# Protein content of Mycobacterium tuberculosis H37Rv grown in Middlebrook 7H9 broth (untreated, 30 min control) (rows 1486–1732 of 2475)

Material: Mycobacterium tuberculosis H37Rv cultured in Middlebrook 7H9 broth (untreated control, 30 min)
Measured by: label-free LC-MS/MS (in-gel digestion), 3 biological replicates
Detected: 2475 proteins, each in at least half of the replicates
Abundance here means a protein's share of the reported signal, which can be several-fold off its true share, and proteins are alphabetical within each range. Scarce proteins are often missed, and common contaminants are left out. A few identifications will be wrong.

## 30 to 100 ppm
aac, Aminoglycoside 2'-N-acetyltransferase
accD1, Biotin-dependent 3-methylcrotonyl-coenzyme A carboxylase beta1 subunit
accD3, Probable biotin-dependent acyl-coenzyme A carboxylase beta3 subunit
adhE1, Probable zinc-type alcohol dehydrogenase (E subunit) AdhE1
amiB1, Peptidase M20 domain-containing protein 2
ansA, L-asparaginase
arfC, Uncharacterized membrane protein ArfC
argJ, Arginine biosynthesis bifunctional protein ArgJ
aroQ, 3-dehydroquinate dehydratase
atsB, Probable arylsulfatase AtsB (Aryl-sulfate sulphohydrolase) (Sulfatase)
bkdA, 3-methyl-2-oxobutanoate dehydrogenase subunit alpha
CBD2, Cellulose/chitin binding protein Rv1987
ccsA, Possible cytochrome C-type biogenesis protein CcsA
cdd, Cytidine deaminase
cfp6, Low molecular weight protein antigen 6
cgoX, Coproporphyrinogen III oxidase
cmk, Cytidylate kinase
cobIJ, Cobalamin biosynthesis protein CobIJ
cobN, Cobalamin biosynthesis protein CobN
crgA, Cell division protein CrgA
csoR, Copper-sensing transcriptional repressor CsoR
ctpI, Probable cation-transporting ATPase I
cyp125, Steroid C26-monooxygenase
cyp126, Putative cytochrome P450 126
cyp142, Steroid C26-monooxygenase
dagK, Diacylglycerol kinase
dao, D-amino-acid oxidase
dapC, Probable N-succinyldiaminopimelate aminotransferase DapC
dcd, dCTP deaminase, dUMP-forming
deaD, ATP-dependent RNA helicase DeaD
dnaE1, DNA polymerase III subunit alpha
dxr, 1-deoxy-D-xylulose 5-phosphate reductoisomerase
dyp, Dye-decolorizing peroxidase
eccE2, ESX-2 secretion system protein EccE2
echA2, Enoyl-CoA hydratase EchA2 (Enoyl hydrase) (Unsaturated acyl-CoA hydratase) (Crotonase)
efpA, Uncharacterized MFS-type transporter EfpA
egtB, Hercynine oxygenase
egtC, Gamma-glutamyl-hercynylcysteine sulfoxide hydrolase
ephA, Epoxide hydrolase A
espG3, ESX-3 secretion-associated protein EspG3
esxC, ESAT-6-like protein EsxC
esxD, ESAT-6-like protein EsxD
fadD1, Possible fatty-acid-CoA ligase FadD1 (Fatty-acid-CoA synthetase) (Fatty-acid-CoA synthase)
fadD22, p-hydroxybenzoic acid--AMP ligase FadD22
fadD4, Probable fatty-acid-CoA ligase FadD4 (Fatty-acid-CoA synthetase) (Fatty-acid-CoA synthase)
fadD8, Medium/long-chain-fatty-acid--CoA ligase FadD8
fadE26, Acyl-CoA dehydrogenase FadE26
fadE32, Probable acyl-CoA dehydrogenase FadE32
fadE35, Probable acyl-CoA dehydrogenase FadE35
fdxB, Possible electron transfer protein FdxB
fecB2, Probable periplasmic iron-transport lipoprotein
folB, Dihydroneopterin aldolase
folK, 2-amino-4-hydroxy-6-hydroxymethyldihydropteridine pyrophosphokinase
glgB, 1,4-alpha-glucan branching enzyme GlgB
glgC, Glucose-1-phosphate adenylyltransferase
glyA2, Serine hydroxymethyltransferase 2
htpX, Protease HtpX homolog
kstR, HTH-type transcriptional repressor KstR
lat, L-lysine-epsilon aminotransferase
lipF, Carboxylesterase/phospholipase LipF
lpdA, NAD(P)H dehydrogenase (quinone)
lpqM, Possible lipoprotein peptidase LpqM
lrpA, HTH-type transcriptional regulator LrpA
mazF5, Probable endoribonuclease MazF5
mbtI, Salicylate synthase
mbtM, Medium/long-chain-fatty-acid--[acyl-carrier-protein] ligase MbtM
mce3R, Transcriptional repressor Mce3R
mce4F, Mce-family protein Mce4F
menE, Probable 2-succinylbenzoate--CoA ligase
metXA, Homoserine O-acetyltransferase
mez, Putative malate oxidoreductase [NAD]
mmpL7, Phthiocerol dimycocerosate exporter MmpL7
moaE1, Molybdopterin synthase catalytic subunit 1
moaE2, Molybdopterin synthase catalytic subunit 2
mtcA2, Carbonic anhydrase 2
mtrB, Sensor histidine kinase MtrB
murT, Possible ligase
mutA, Probable methylmalonyl-CoA mutase small subunit
mutT1, 8-oxo-(d)GTP phosphatase
mycP2, Mycosin-2
nlhH, Carboxylesterase NlhH
nnr, Bifunctional NAD(P)H-hydrate repair enzyme Nnr
nuoL, NADH-quinone oxidoreductase subunit L
nuoN, NADH-quinone oxidoreductase subunit N
otsB, Trehalose-phosphate phosphatase
papA2, Trehalose-2-sulfate acyltransferase PapA2
papA3, Acyltransferase PapA3
pepE, Probable dipeptidase PepE
pncA, Nicotinamidase/pyrazinamidase
pncB2, Nicotinate phosphoribosyltransferase pncB2
ppsB, Phenolphthiocerol/phthiocerol polyketide synthase subunit B
pptH, [Acyl-carrier-protein] phosphodiesterase PptH
proV, Possible osmoprotectant (Glycine betaine/carnitine/choline/L-proline) transport ATP-binding protein ABC transporter ProV
proX, Possible osmoprotectant (Glycine betaine/carnitine/choline/L-proline) binding lipoprotein ProX
pta, Phosphate acetyltransferase
recC, RecBCD enzyme subunit RecC
recN, DNA repair protein RecN
recR, Recombination protein RecR
relA, Bifunctional (p)ppGpp synthase/hydrolase RelA
relB, Antitoxin RelB
rocA, Probable pyrroline-5-carboxylate dehydrogenase RocA
rsbW, Anti-sigma-F factor RsbW
rsmH, Ribosomal RNA small subunit methyltransferase H
ruvB, Holliday junction branch migration complex subunit RuvB
Rv0052, Conserved protein
Rv0073, Uncharacterized ABC transporter ATP-binding protein Rv0073
Rv0078, Probable transcriptional regulatory protein
Rv0123, Uncharacterized protein
Rv0133, GCN5-related N-acetyltransferase
Rv0238, Possible transcriptional regulatory protein (Probably TetR-family)
Rv0263c, Carboxyltransferase domain-containing protein
Rv0264c, Carboxyltransferase domain-containing protein
Rv0303, Probable dehydrogenase/reductase
Rv0307c, Uncharacterized protein
Rv0365c, Conserved protein
Rv0421c, KANL3/Tex30 alpha/beta hydrolase-like domain-containing protein
Rv0428c, Probable histone acetyltransferase Rv0428c
Rv0461, Protein Rv0461
Rv0473, Possible conserved transmembrane protein
Rv0487, Uncharacterized protein Rv0487
Rv0495c, Probable redox regulatory protein Rv0495c
Rv0502, Uncharacterized protein Rv0502
Rv0567, Probable methyltransferase/methylase
Rv0633c, Possible exported protein
Rv0713, Probable conserved transmembrane protein
Rv0756c, Uncharacterized protein
Rv0817c, Probable conserved exported protein
Rv0862c, Conserved protein
Rv0875c, Uncharacterized protein Rv0875c
Rv0887c, Uncharacterized protein Rv0887c
Rv0913c, Dioxygenase
Rv0991c, Conserved serine rich protein
Rv0992c, 5-formyltetrahydrofolate cyclo-ligase
Rv1025, Conserved protein
Rv1059, Conserved protein
Rv1061, Conserved protein
Rv1069c, Conserved protein
Rv1086, (2Z,6E)-farnesyl diphosphate synthase
Rv1111c, DUF6542 domain-containing protein
Rv1155, F420H(2)-dependent reductase Rv1155
Rv1249c, Possible membrane protein
Rv1333, Uncharacterized aminopeptidase Rv1333
Rv1342c, Uncharacterized protein Rv1342c
Rv1362c, Uncharacterized protein Rv1362c
Rv1363c, Uncharacterized protein Rv1363c
Rv1367c, Protein Rv1367c
Rv1428c, Phospholipid/glycerol acyltransferase domain-containing protein
Rv1487, Conserved membrane protein
Rv1496, Probable GTPase Rv1496
Rv1516c, Probable sugar transferase
Rv1524, Uncharacterized glycosyltransferase Rv1524
Rv1540, Uncharacterized RNA pseudouridine synthase Rv1540
Rv1628c, Conserved protein
Rv1691, Tetratrico peptide repeat group 5 domain-containing protein
Rv1707, Probable conserved transmembrane protein
Rv1722, Possible carboxylase
Rv1748, Uncharacterized protein
Rv1762c, Encapsulin nanocompartment protein Rv1762c
Rv1828, Uncharacterized HTH-type transcriptional regulator Rv1828
Rv1894c, Uncharacterized protein
Rv1906c, Conserved protein
Rv2037c, Conserved transmembrane protein
Rv2047c, Uncharacterized protein Rv2047c
Rv2073c, Uncharacterized oxidoreductase Rv2073c
Rv2113, Probable integral membrane protein
Rv2137c, Uncharacterized protein
Rv2149c, Purine nucleoside phosphorylase Rv2149c
Rv2190c, Probable endopeptidase Rv2190c
Rv2197c, Uncharacterized protein Rv2197c
Rv2237, Uncharacterized protein Rv2237
Rv2239c, Uncharacterized protein Rv2239c
Rv2342, Uncharacterized protein
Rv2360c, Uncharacterized protein
Rv2375, Type II toxin-antitoxin system VapB family antitoxin
Rv2473, Possible alanine and proline rich membrane protein
Rv2484c, Putative diacyglycerol O-acyltransferase Rv2484c
Rv2522c, Peptidase M20 dimerisation domain-containing protein
Rv2548A, Conserved protein
Rv2560, Uncharacterized protein Rv2560
Rv2575, Uncharacterized protein Rv2575
Rv2619c, Conserved protein
Rv2622, Possible methyltransferase (Methylase)
Rv2636, Putative O-phosphotransferase Rv2636
Rv2658c, Uncharacterized protein Rv2658c
Rv2659c, Putative prophage phiRv2 integrase
Rv2681, Conserved hypothetical alanine rich protein
Rv2705c, Glutathione S-transferase domain-containing protein
Rv2715, Uncharacterized protein Rv2715
Rv2775, Probable N-acetyltransferase Rv2775
Rv2799, Probable membrane protein
Rv2802c, Hypothetical arginine and alanine rich protein
Rv2826c, Nucleotidyl transferase AbiEii/AbiGii toxin family protein
Rv2843, Probable conserved transmembrane alanine rich protein
Rv2844, Conserved alanine rich protein
Rv2850c, Uncharacterized protein Rv2850c
Rv2887, HTH-type transcriptional repressor Rv2887
Rv2949c, Chorismate pyruvate-lyase
Rv2954c, Methyltransferase type 12 domain-containing protein
Rv2991, Conserved protein
Rv3031, Probable 1,4-alpha-glucan branching enzyme Rv3031
Rv3033, DUF4333 domain-containing protein
Rv3034c, Probable acetyltransferase Rv3034c
Rv3038c, Conserved protein
Rv3049c, Probable monooxygenase
Rv3092c, Probable conserved integral membrane protein
Rv3104c, Possible conserved transmembrane protein
Rv3161c, Possible dioxygenase
Rv3228, Ribosome small subunit-dependent GTPase A
Rv3230c, NADPH oxidoreductase
Rv3412, Uncharacterized protein Rv3412
Rv3435c, Probable conserved transmembrane protein
Rv3437, Possible conserved transmembrane protein
Rv3482c, Probable conserved membrane protein
Rv3488, Transcriptional regulator Rv3488
Rv3493c, Conserved hypothetical Mce associated alanine and valine rich protein
Rv3548c, Probable short-chain type dehydrogenase/reductase
Rv3591c, Possible hydrolase
Rv3631, Possible transferase (Possibly glycosyltransferase)
Rv3672c, Nudix hydrolase domain-containing protein
Rv3695, Possible conserved membrane protein
Rv3729, Possible transferase
Rv3748, Uncharacterized protein
Rv3760, Uncharacterized membrane protein Rv3760
Rv3773c, Conserved protein
Rv3786c, Uncharacterized protein Rv3786c
Rv3807c, Decaprenylphosphoryl-5-phosphoribose phosphatase
Rv3815c, Possible acyltransferase
Rv3843c, Probable conserved transmembrane protein
Rv3916c, Acetyltransferase
scoB, Probable succinyl-CoA:3-ketoacid coenzyme A transferase subunit B
sigG, ECF RNA polymerase sigma factor SigG
sigJ, ECF RNA polymerase sigma factor SigJ
smtB, HTH-type transcriptional repressor SmtB
subI, Probable sulfate-binding lipoprotein SubI
tatD, Uncharacterized metal-dependent hydrolase TatD
thiG, Thiazole synthase
thiO, Possible thiamine biosynthesis oxidoreductase ThiO
tsaD, tRNA N6-adenosine threonylcarbamoyltransferase
upp, Uracil phosphoribosyltransferase
vapB26, Antitoxin VapB26
vapB32, Antitoxin VapB32
vapB38, Putative antitoxin VapB38
vapB40, Antitoxin VapB40
vapC33, Ribonuclease VapC33
vapC51, Ribonuclease VapC51
xylB, Possible D-xylulose kinase XylB (Xylulokinase) (Xylulose kinase)
yrbE1A, Conserved integral membrane protein YrbE1A